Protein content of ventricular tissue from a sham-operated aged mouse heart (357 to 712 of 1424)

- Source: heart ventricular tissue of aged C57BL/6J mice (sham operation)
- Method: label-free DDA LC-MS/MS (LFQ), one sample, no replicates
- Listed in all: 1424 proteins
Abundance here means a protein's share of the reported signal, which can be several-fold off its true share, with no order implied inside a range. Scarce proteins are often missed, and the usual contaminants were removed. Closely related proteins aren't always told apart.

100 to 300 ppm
Abcb8 (Mitochondrial potassium channel ATP-binding subunit); Acadsb (Short/branched chain specific acyl-CoA dehydrogenase, mitochondrial); Actn1 (Alpha-actinin-1); Acyp2 (Acylphosphatase-2); Adh5 (Alcohol dehydrogenase class-3); Agl (Glycogen debranching enzyme); Ak3 (GTP:AMP phosphotransferase AK3, mitochondrial); Aqp1 (Aquaporin-1); Arf1/Arf3/Arf2 (ADP-ribosylation factor 1); Atp5if1 (ATPase inhibitor, mitochondrial).
Bag3 (BAG family molecular chaperone regulator 3); Bckdha (2-oxoisovalerate dehydrogenase subunit alpha, mitochondrial); C3 (Complement C3); Canx (Calnexin); Cavin2 (Caveolae-associated protein 2); Clybl (Citramalyl-CoA lyase, mitochondrial); Coq10a (Coenzyme Q-binding protein COQ10 homolog B, mitochondrial); Coq6 (Ubiquinone biosynthesis monooxygenase COQ6, mitochondrial); Crip2 (Cysteine-rich protein 2); Csnk2a1 (Casein kinase II subunit alpha).
Ctsd (Cathepsin D); Dpysl2 (Dihydropyrimidinase-related protein 2); Eef1g (Elongation factor 1-gamma); Ehd1 (EH domain-containing protein 1); Eif4a1 (Eukaryotic initiation factor 4A-I); Esd (S-formylglutathione hydrolase); Gnb2/Gnb4 (Guanine nucleotide-binding protein G(I)/G(S)/G(T) subunit beta-2); Gsto1 (Glutathione S-transferase omega-1); Gstp1/Gstp2 (Glutathione S-transferase P 1); H1-3 (Histone H1.3).
Hhatl (Protein-cysteine N-palmitoyltransferase HHAT-like protein); Hibadh (3-hydroxyisobutyrate dehydrogenase, mitochondrial); Hsd17b8 ((3R)-3-hydroxyacyl-CoA dehydrogenase); Hsp90b1 (Endoplasmin); Hspa4 (Heat shock 70 kDa protein 4); Idh1 (Isocitrate dehydrogenase [NADP] cytoplasmic); Ktn1 (Kinectin); Me3 (NADP-dependent malic enzyme, mitochondrial); Mtfp1 (Mitochondrial fission process protein 1); Nampt (Nicotinamide phosphoribosyltransferase).
Ndufa11 (NADH dehydrogenase [ubiquinone] 1 alpha subcomplex subunit 11); Oat (Ornithine aminotransferase, mitochondrial); P4hb (Protein disulfide-isomerase); Pdk1 ([Pyruvate dehydrogenase (acetyl-transferring)] kinase isozyme 1, mitochondrial); Pfn1 (Profilin-1); Pln (Phospholamban); Rmdn1 (Regulator of microtubule dynamics protein 1); Rpl35a (Large ribosomal subunit protein eL33); Rpl6 (Large ribosomal subunit protein eL6); Rps16 (Small ribosomal subunit protein uS9).
Rps18 (Small ribosomal subunit protein uS13); Rps3 (Small ribosomal subunit protein uS3); Rps3a (Small ribosomal subunit protein eS1); Serpinb6 (Serpin B6); Sod1 (Superoxide dismutase [Cu-Zn]); Spr (Sepiapterin reductase); Stip1 (Stress-induced-phosphoprotein 1); Timm13 (Mitochondrial import inner membrane translocase subunit Tim13); Tpt1 (Translationally-controlled tumor protein); Trap1 (Heat shock protein 75 kDa, mitochondrial).
Vapb (Vesicle-associated membrane protein-associated protein B).

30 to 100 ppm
Abhd11 (sn-1-specific diacylglycerol lipase ABHD11); Acad10 (Acyl-CoA dehydrogenase family member 10); Acad8 (Isobutyryl-CoA dehydrogenase, mitochondrial); Acad9 (Complex I assembly factor ACAD9, mitochondrial); Acly (ATP-citrate synthase); Acox1 (Peroxisomal acyl-coenzyme A oxidase 1); Acsf2 (Medium-chain acyl-CoA ligase ACSF2, mitochondrial); Actn4 (Alpha-actinin-4); Adk (Adenosine kinase); Adss1 (Adenylosuccinate synthetase isozyme 1); Afg3l2 (Mitochondrial inner membrane m-AAA protease component AFG3L2).
Ahcy (Adenosylhomocysteinase); Ahsg (Alpha-2-HS-glycoprotein); Ak2 (Adenylate kinase 2, mitochondrial); Ak4 (Adenylate kinase 4, mitochondrial); Akr1b7 (Aldo-keto reductase family 1 member B7); Akr7a2 (Aflatoxin B1 aldehyde reductase member 2); Aldh5a1 (Succinate-semialdehyde dehydrogenase, mitochondrial); Anp32a (Acidic leucine-rich nuclear phosphoprotein 32 family member A); Anxa11 (Annexin A11); Anxa7 (Annexin A7); Ap2b1 (AP-2 complex subunit beta).
Apobec2 (C->U-editing enzyme APOBEC-2); Apool (MICOS complex subunit Mic27); Arhgdia (Rho GDP-dissociation inhibitor 1); Arpc4 (Actin-related protein 2/3 complex subunit 4); Art3 (Ecto-ADP-ribosyltransferase 3); Atad3a (ATPase family AAA domain-containing protein 3A); Atp1a2/Atp1a3 (Sodium/potassium-transporting ATPase subunit alpha-2); Atp5mj (ATP synthase F(0) complex subunit j, mitochondrial); Bckdhb (2-oxoisovalerate dehydrogenase subunit beta, mitochondrial); Bcl2l13 (Bcl-2-like protein 13); Bgn (Biglycan).
Bphl (Serine hydrolase BPHL); Ca2 (Carbonic anhydrase 2); Cand2 (Cullin-associated NEDD8-dissociated protein 2); Capza2 (F-actin-capping protein subunit alpha-2); Capzb (F-actin-capping protein subunit beta); Cavin4 (Caveolae-associated protein 4); Cbr4 (3-oxoacyl-[acyl-carrier-protein] reductase); Ccdc90b (Coiled-coil domain-containing protein 90B, mitochondrial); Cct2 (T-complex protein 1 subunit beta); Cct3 (T-complex protein 1 subunit gamma); Cct4 (T-complex protein 1 subunit delta).
Cct5 (T-complex protein 1 subunit epsilon); Cct6a (T-complex protein 1 subunit zeta); Cct7 (T-complex protein 1 subunit eta); Cct8 (T-complex protein 1 subunit theta); Cdh13 (Cadherin-13); Cdh2 (Cadherin-2); Ces1c (Carboxylesterase 1C); Cfl2 (Cofilin-2); Cisd3 (CDGSH iron-sulfur domain-containing protein 3, mitochondrial); Ckb (Creatine kinase B-type); Clic4 (Chloride intracellular channel protein 4).
Clu (Clusterin); Col15a1 (Collagen alpha-1(XV) chain); Coq3 (Ubiquinone biosynthesis O-methyltransferase, mitochondrial); Coq7 (NADPH-dependent 3-demethoxyubiquinone 3-hydroxylase, mitochondrial); Cox20 (Cytochrome c oxidase assembly protein COX20, mitochondrial); Cyb5r3 (NADH-cytochrome b5 reductase 3); Dars1 (Aspartate--tRNA ligase, cytoplasmic); Dbi (Acyl-CoA-binding protein); Dcn (Decorin); Dctn2 (Dynactin subunit 2); Dnaja2 (DnaJ homolog subfamily A member 2).
Dnaja4 (DnaJ homolog subfamily A member 4); Dnm1l (Dynamin-1-like protein); Dstn (Destrin); Dysf (Dysferlin); Eef1a1 (Elongation factor 1-alpha 1); Eef1b (Elongation factor 1-beta); Eif2s1 (Eukaryotic translation initiation factor 2 subunit 1); Elob (Elongin-B); Endog (Endonuclease G, mitochondrial); Eprs1 (Bifunctional glutamate/proline--tRNA ligase); Etfrf1 (Electron transfer flavoprotein regulatory factor 1).
Ethe1 (Persulfide dioxygenase ETHE1, mitochondrial); Fabp5 (Fatty acid-binding protein 5); Fahd2a (Oxaloacetate tautomerase Fahd2a, mitochondrial); Fech (Ferrochelatase, mitochondrial); Fga (Fibrinogen alpha chain); Fgb (Fibrinogen beta chain); Fgg (Fibrinogen gamma chain); Fhl1 (Four and a half LIM domains protein 1); Fkbp1a (Peptidyl-prolyl cis-trans isomerase FKBP1A); Fkbp3 (Peptidyl-prolyl cis-trans isomerase FKBP3); Fundc2 (FUN14 domain-containing protein 2).
Gal3st4 (Galactose-3-O-sulfotransferase 4); Gc (Vitamin D-binding protein); Gfm1 (Elongation factor G, mitochondrial); Gja1 (Gap junction alpha-1 protein); Gk (Glycerol kinase); Glod4 (Glyoxalase domain-containing protein 4); Glrx5 (Glutaredoxin-related protein 5, mitochondrial); Gnai2 (Guanine nucleotide-binding protein G(i) subunit alpha-2); Gng5 (Guanine nucleotide-binding protein G(I)/G(S)/G(O) subunit gamma-5); Gpd1 (Glycerol-3-phosphate dehydrogenase [NAD(+)], cytoplasmic); Gpd1l (Glycerol-3-phosphate dehydrogenase 1-like protein).
Gpx3 (Glutathione peroxidase 3); Gpx4 (Phospholipid hydroperoxide glutathione peroxidase GPX4); Grhpr (Glyoxylate reductase/hydroxypyruvate reductase); Grpel1 (GrpE protein homolog 1, mitochondrial); Gsn (Gelsolin); Gsta4 (Glutathione S-transferase A4); Gstz1 (Maleylacetoacetate isomerase); Gyg1 (Glycogenin-1); Gys1 (Glycogen [starch] synthase, muscle); H1-4 (Histone H1.4); H1-5 (Histone H1.5).
H2az2/H2az1 (Histone H2A.V); Hdhd2 (Haloacid dehalogenase-like hydrolase domain-containing protein 2); Hint2 (Adenosine 5'-monophosphoramidase HINT2); Hmgcl (Hydroxymethylglutaryl-CoA lyase, mitochondrial); Hnrnpa3 (Heterogeneous nuclear ribonucleoprotein A3); Hnrnpu (Heterogeneous nuclear ribonucleoprotein U); Hsd17b4 (Peroxisomal multifunctional enzyme type 2); Hsp90aa1 (Heat shock protein HSP 90-alpha); Ighg2b (Immunoglobulin heavy constant gamma 2B); Ighm (Immunoglobulin heavy constant mu); Ighv1-31 (Ig heavy chain V region AC38 205.12).
Isca2 (Iron-sulfur cluster assembly 2 homolog, mitochondrial); Itga7 (Integrin alpha-7); Itgb1 (Integrin beta-1); Jph2 (Junctophilin-2); Kgd4 (Alpha-ketoglutarate dehydrogenase component 4); Kif5b (Kinesin-1 heavy chain); Klhl41 (Kelch-like protein 41); Kng1 (Kininogen-1); Lama5 (Laminin subunit alpha-5); Lamb2 (Laminin subunit beta-2); Lap3 (Cytosol aminopeptidase).
Lmnb1 (Lamin-B1); Lpl (Lipoprotein lipase); Lum (Lumican); Maob (Amine oxidase [flavin-containing] B); Map4 (Microtubule-associated protein 4); Me1 (NADP-dependent malic enzyme); Micos13 (MICOS complex subunit MIC13); Mmut (Methylmalonyl-CoA mutase, mitochondrial); Mtatp6 (ATP synthase F(0) complex subunit a); Mtx2 (Metaxin-2); Mug1/Mug2 (Murinoglobulin-1).
Mvp (Major vault protein); Myh11 (Myosin-11); Myl12b (Myosin regulatory light chain 12B); Myl6 (Myosin light polypeptide 6); Mylk3 (Myosin light chain kinase 3); Myo1c (Unconventional myosin-Ic); Myot (Myotilin); Naxe (NAD(P)H-hydrate epimerase); Nceh1 (Neutral cholesterol ester hydrolase 1); Ncl (Nucleolin); Nexn (Nexilin).
Npepps (Puromycin-sensitive aminopeptidase); Nqo1 (NAD(P)H dehydrogenase [quinone] 1); Nrap (Nebulin-related-anchoring protein); Nsfl1c (NSFL1 cofactor p47); Nt5c3a (Cytosolic 5'-nucleotidase 3A); Opa3 (Optic atrophy 3 protein homolog); Otub1 (Ubiquitin thioesterase OTUB1); Pacsin2 (Protein kinase C and casein kinase substrate in neurons protein 2); Pacsin3 (Protein kinase C and casein kinase II substrate protein 3); Paics (Bifunctional phosphoribosylaminoimidazole carboxylase/phosphoribosylaminoimidazole succinocarboxamide synthetase); Pcbp1 (Poly(rC)-binding protein 1).
Pcbp2 (Poly(rC)-binding protein 2); Pdk4 ([Pyruvate dehydrogenase (acetyl-transferring)] kinase isozyme 4, mitochondrial); Pdlim1 (PDZ and LIM domain protein 1); Pgam1 (Phosphoglycerate mutase 1); Pgls (6-phosphogluconolactonase); Pgm5 (Phosphoglucomutase-like protein 5); Phpt1 (14 kDa phosphohistidine phosphatase); Plin3 (Perilipin-3); Plpbp (Pyridoxal phosphate homeostasis protein); Pmpca (Mitochondrial-processing peptidase subunit alpha); Ppa2 (Inorganic pyrophosphatase 2, mitochondrial).
Ppib (Peptidyl-prolyl cis-trans isomerase B); Ppp1cb/Ppp1cc (Serine/threonine-protein phosphatase PP1-beta catalytic subunit); Ppp1r12b (Protein phosphatase 1 regulatory subunit 12B); Ppp2ca (Serine/threonine-protein phosphatase 2A catalytic subunit alpha isoform); Ppp2r1a (Serine/threonine-protein phosphatase 2A 65 kDa regulatory subunit A alpha isoform); Prkaca/Prkacb (cAMP-dependent protein kinase catalytic subunit alpha); Prkar1a (cAMP-dependent protein kinase type I-alpha regulatory subunit); Prxl2b (Prostamide/prostaglandin F synthase); Psap (Prosaposin); Psma3 (Proteasome subunit alpha type-3); Psma7/Psma8 (Proteasome subunit alpha type-7).
Psmb6 (Proteasome subunit beta type-6); Psmd13 (26S proteasome non-ATPase regulatory subunit 13); Psmd2 (26S proteasome non-ATPase regulatory subunit 2); Psmd3 (26S proteasome non-ATPase regulatory subunit 3); Psme1 (Proteasome activator complex subunit 1); Ptges2 (Prostaglandin E synthase 2); Ptgr2 (Prostaglandin reductase 2); Ptgr3 (Prostaglandin reductase-3); Ptma (Prothymosin alpha); Qdpr (Dihydropteridine reductase); Rab14 (Ras-related protein Rab-14).
Rab5c/Rab5b (Ras-related protein Rab-5C); Rab6a/Rab6b (Ras-related protein Rab-6A); Rab7a (Ras-related protein Rab-7a); Rac1/Rac3/Rac2 (Ras-related C3 botulinum toxin substrate 1); Rack1 (Small ribosomal subunit protein RACK1); Ran/Rasl2-9 (GTP-binding nuclear protein Ran); Rap1a/Rap1b (Ras-related protein Rap-1A); Rhoa (Transforming protein RhoA); Rnh1 (Ribonuclease inhibitor); Rpl10/Rpl10l (Large ribosomal subunit protein uL16); Rpl10a (Large ribosomal subunit protein uL1).
Rpl11 (Large ribosomal subunit protein uL5); Rpl13 (Large ribosomal subunit protein eL13); Rpl14 (Large ribosomal subunit protein eL14); Rpl15 (Large ribosomal subunit protein eL15); Rpl18 (Large ribosomal subunit protein eL18); Rpl18a (Large ribosomal subunit protein eL20); Rpl19 (Large ribosomal subunit protein eL19); Rpl23 (Large ribosomal subunit protein uL14); Rpl24 (Large ribosomal subunit protein eL24); Rpl27 (Large ribosomal subunit protein eL27); Rpl27a (Large ribosomal subunit protein uL15).
Rpl30 (Large ribosomal subunit protein eL30); Rpl31 (Large ribosomal subunit protein eL31); Rpl4 (Large ribosomal subunit protein uL4); Rpl7 (Large ribosomal subunit protein uL30); Rpl7a (Large ribosomal subunit protein eL8); Rpl8 (Large ribosomal subunit protein uL2); Rplp0 (Large ribosomal subunit protein uL10); Rplp2 (Large ribosomal subunit protein P2); Rpn1 (Dolichyl-diphosphooligosaccharide--protein glycosyltransferase subunit 1); Rps11 (Small ribosomal subunit protein uS17); Rps12 (Small ribosomal subunit protein eS12).
Rps13 (Small ribosomal subunit protein uS15); Rps14 (Small ribosomal subunit protein uS11); Rps19 (Small ribosomal subunit protein eS19); Rps2 (Small ribosomal subunit protein uS5); Rps20 (Small ribosomal subunit protein uS10); Rps23 (Small ribosomal subunit protein uS12); Rps25 (Small ribosomal subunit protein eS25); Rps26 (Small ribosomal subunit protein eS26); Rps28 (Small ribosomal subunit protein eS28); Rps4x (Small ribosomal subunit protein eS4); Rps5 (Small ribosomal subunit protein uS7).
Rps6 (Small ribosomal subunit protein eS6); Rps8 (Small ribosomal subunit protein eS8); Rps9 (Small ribosomal subunit protein uS4); Rpsa (Small ribosomal subunit protein uS2); Rras (Ras-related protein R-Ras); Rtn2 (Reticulon-2); Rtn3 (Reticulon-3); S100a10 (Protein S100-A10); S100a6 (Protein S100-A6); Sar1a (Small COPII coat GTPase SAR1A); Scp2 (Sterol carrier protein 2).
Septin7 (Septin-7); Serhl (Serine hydrolase-like protein); Serpina1d (Alpha-1-antitrypsin 1-4); Serpinc1 (Antithrombin-III); Serpinh1 (Serpin H1); Sgca (Alpha-sarcoglycan); Sgcd (Delta-sarcoglycan); Sgcg (Gamma-sarcoglycan); Sirt5 (NAD-dependent protein deacylase sirtuin-5, mitochondrial); Slc16a1 (Monocarboxylate transporter 1); Slc8a1 (Sodium/calcium exchanger 1).
Slirp (SRA stem-loop-interacting RNA-binding protein, mitochondrial); Slmap (Sarcolemmal membrane-associated protein); Sqor (Sulfide:quinone oxidoreductase, mitochondrial); St13 (Hsc70-interacting protein); Stom (Stomatin); Taco1 (Translational activator of cytochrome c oxidase 1); Tagln (Transgelin); Tagln2 (Transgelin-2); Taldo1 (Transaldolase); Tcap (Telethonin); Tcp1 (T-complex protein 1 subunit alpha).
Timm44 (Mitochondrial import inner membrane translocase subunit TIM44); Timm50 (Mitochondrial import inner membrane translocase subunit TIM50); Timm8a1/Timm8a2 (Mitochondrial import inner membrane translocase subunit Tim8 A); Timm9 (Mitochondrial import inner membrane translocase subunit Tim9); Tln2 (Talin-2); Tmem143 (Transmembrane protein 143); Tmod1 (Tropomodulin-1); Tmsb4x (Thymosin beta-4); Tns1 (Tensin-1); Tomm40 (Mitochondrial import receptor subunit TOM40 homolog); Tomm5 (Mitochondrial import receptor subunit TOM5 homolog).
Tpm4 (Tropomyosin alpha-4 chain); Tuba8 (Tubulin alpha-8 chain); Ube2l3 (Ubiquitin-conjugating enzyme E2 L3); Ube2n (Ubiquitin-conjugating enzyme E2 N); Ube2v2/Ube2v1 (Ubiquitin-conjugating enzyme E2 variant 2); Vps35 (Vacuolar protein sorting-associated protein 35); Wdr1 (WD repeat-containing protein 1); Ywhab (14-3-3 protein beta/alpha); Ywhah (14-3-3 protein eta).